# IGF-II mRNA-binding protein 1 (IGF2BP1), Sus scrofa [A0A287AIK1]

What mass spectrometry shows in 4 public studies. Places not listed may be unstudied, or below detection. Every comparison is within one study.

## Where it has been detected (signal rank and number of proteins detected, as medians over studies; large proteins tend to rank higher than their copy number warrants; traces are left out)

  IPEC-J2 cells (Sus scrofa with Salmonella enterica)	no. 160 of 2100 (1 study)
  IPEC-J2 cells	no. 210 of 2000 (1 study)
  pancreatic ductal organoids	no. 1100 of 8300 (1 study)
  liver	no. 1100 of 5600 (1 study)
  pancreas	no. 1800 of 6000 (1 study)